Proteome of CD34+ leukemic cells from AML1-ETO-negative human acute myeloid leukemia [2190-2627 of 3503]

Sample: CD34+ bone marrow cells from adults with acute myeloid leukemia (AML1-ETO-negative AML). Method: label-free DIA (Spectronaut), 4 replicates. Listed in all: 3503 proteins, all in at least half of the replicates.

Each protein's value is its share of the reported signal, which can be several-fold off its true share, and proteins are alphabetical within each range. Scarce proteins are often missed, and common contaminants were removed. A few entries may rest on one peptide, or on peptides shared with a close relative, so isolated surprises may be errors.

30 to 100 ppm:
AARSD1; AATF; ABCD3; ABHD16A; ACAD9; ACSF3; ACSL5; ACY1; ADGRE5; ADNP; ADRM1.
AIFM3; AIMP2; AKAP8L; AKT1; ALDOC; ALG5; ANAPC7; ANKHD1; AP1G1; AP1G2; AP1S1.
AP3D1; ARFGAP1; ARFGAP3; ARHGEF18; ARID1B; ARL1; ARL6IP4; ARL6IP6; ARL8A; ATAD1; ATF7IP.
ATG4B; ATP1B3; ATP2B4; ATP6V1C1; ATP6V1D; AZU1; BAG6; BANF1; BCAS2; BCAT2; BCKDHB.
BCL11A; BCL7C; BCR; BID; BLVRA; BMS1; BMX; BPNT1; BRD3; BRK1; BTK.
CA2; CAMK1D; CAPN2; CARHSP1; CARMIL1; CARS2; CCDC43; CDC40; CDC73; CDK1; CDK9.
CDKN2C; CEBPZ; CENPC; CEP170; CETN2; CHD1L; CHMP1A; CHMP2B; CHMP5; CHORDC1; CHP1.
CLPX; CMAS; CNOT1; COPS7B; COX7A2L; CPD; CPPED1; CPSF1; CPSF4; CRIP2; CRLF3.
CSTF1; CTBP2; CTPS1; CTR9; CUL4B; CUX1; CWC15; CWF19L1; CWF19L2; DBR1; DCAF7.
DCK; DCTN4; DCTN5; DCUN1D1; DDRGK1; DDX50; DENND3; DEPTOR; DERA; DGKA; DGUOK.
DHODH; DHTKD1; DIMT1; DIS3; DNAJA3; DNAJC13; DNM3; DOK3; DPY30; EIF2B2; EIF2B4.
EIF2D; EIF3K; ERAP2; ERG; ERI1; ERLEC1; ERMP1; ETFDH; EVI2B; EXOC1; EXOC4.
EXOSC2; EXOSC6; EXOSC9; FAF1; FAF2; FAHD1; FAHD2A; FAM120A; FARS2; FES; FHOD1.
FIS1; FKBP2; FLI1; FLOT2; FTSJ3; FYB1; FYTTD1; G3BP2; GATAD2A; GBP2; GFPT1.
GIT2; GLA; GMFB; GOLPH3L; GPALPP1; GRIPAP1; GSTM2; GTF2B; H2AC20/H2AC18; HDDC3; HDHD3.
HGS; HIRIP3; HK2; HLA-DPB1; HMGN5; HMOX2; HOMER3; HSBP1; IBA57; ICAM2; IDUA.
IGBP1; IKBIP; IMP4; INIP; KAT7; KCNAB1; KGD4; KRT8; KRT87P; LACTB2; LAGE3.
LARP4B; LHPP; LLPH; LRCH4; LRPAP1; LRRC57; LSM12; LUC7L; LXN; LZIC; M6PR.
MACROD1; MAK16; MAPK9; MBD2; MBD3; MCAT; MED10; MFF; MGST3; MNT; MPC2.
MRI1; MRPL1; MRPL15; MRPL16; MRPL18; MRPL4; MRPL40; MRPL43; MRPL47; MRPL48; MRPL55.
MRPS14; MRPS34; MRPS5; MTFR1L; MTTP; MTX2; MYCBP2; NAA50; NAGA; NCOA7; NCOR1.
NDUFA13; NDUFS7; NELFCD; NFU1; NIFK; NIPSNAP1; NIPSNAP2; NIT1; NOL6; NOL7; NOL8.
NOP14; NPC2; NPLOC4; NSDHL; NSMAF; NT5DC1; NT5DC3; NTHL1; NUDCD1; NUDT16L1; NUP58.
OAS2; OAS3; OGA; OPA1; ORMDL2/ORMDL1; OSBPL8; P4HA1; PAK1; PAK1IP1; PALLD; PAPOLA.
PARN; PCYOX1L; PDCD11; PDLIM5; PES1; PFDN1; PGRMC2; PHF3; PIH1D1; PIK3R1; PIP4K2A.
PITHD1; PLAA; PLCB1; PLOD3; PMM2; PNPO; POFUT1; POGLUT1; POGLUT3; POLD1; POLE3.
POLG2; POU2F1; PPIE; PPME1; PPP1R12A; PPP1R2/PPP1R2B; PPP2R2A; PPP4C; PPP6C; PPWD1; PRAF2.
PREB; PRKACB; PRKRA; PRPS2; PSD4; PSMD10; PTGR1; PTK2B; PWP1; PWP2; PYGB.
Q6ZSR9 (Uncharacterized protein FLJ45252); QRICH1; QTRT1; RAB13; RAB3D; RAD23A; RAE1; RAMAC; RASAL3; RBM28; RBM3.
RBM34; RBM4; RBM42; RBM5; RBPMS; RCOR3; REEP5; REXO2; RFC5; RGS10; RHEB.
RHOT2; RIF1; RIMOC1; RNF13; RPF2; RPP30; RPS19BP1; RPS6KA1; RRAGB/RRAGA; RRP8; RSF1.
RSRC2; SBDS; SBNO1; SCO1; SDF2; SDR39U1; SEC11A; SEH1L; SETD3; SF3B4; SF3B5.
SHOC2; SKIC3; SLC25A12; SLC25A13; SLC2A3; SMAP; SMC6; SMN1; SMU1; SNCA; SNF8.
SNRPF; SPI1; SPTLC2; SQSTM1; SRP19; SRP68; SRPK2; SRSF5; STAM2; STAT5A; STK38L.
STRBP; STRN3; STXBP3; SYNE3; SYNGR1; SYNJ2BP; TACO1; TAP2; TBCE; TBRG4; TDP1.
TERF2; THAP11; THEM6; THEMIS2; THOC3; THOC5; THOP1; TIMM9; TIPRL; TMBIM6; TMED2.
TMED7; TMT1A; TNFAIP2; TNFAIP8L2; TOMM22; TOMM40; TOX3/TOX4/TOX2; TPPP3; TPRKB; TRIR; TRMT112.
TSC22D4; TSG101; TSR1; TTC19; TTC38; UBE2E1/UBE2E3/UBE2E2; UBE2F; UBXN1; UPF3B; UQCRH; URI1.
UTP18; UTP3; VAMP7; VAV1; VIPAS39; VIRMA; VPS28; VPS36; VPS37A; WAPL; WBP4.
WDHD1; XPOT; YKT6; YTHDF2; YY1; ZMYM4; ZMYND8; ZNF622; ZPR1.